GLO4 (Peroxisomal (S)-2-hydroxy-acid oxidase GLO4) in Oryza sativa

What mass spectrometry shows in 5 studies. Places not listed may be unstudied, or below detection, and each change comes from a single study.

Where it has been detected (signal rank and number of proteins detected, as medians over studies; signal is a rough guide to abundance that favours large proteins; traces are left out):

- seed; rank 1300 of 6000 (1 study)
- leaf; rank 2200 of 7700 (4 studies, 620 to 3500)
- shoot (Oryza sativa with Rhizoctonia solani); rank 2100 of 4300 (1 study)
- shoot; rank 2400 of 4300 (1 study)

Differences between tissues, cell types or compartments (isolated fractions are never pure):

- seed vs leaf, in Oryza sativa: 2-fold lower (n=3)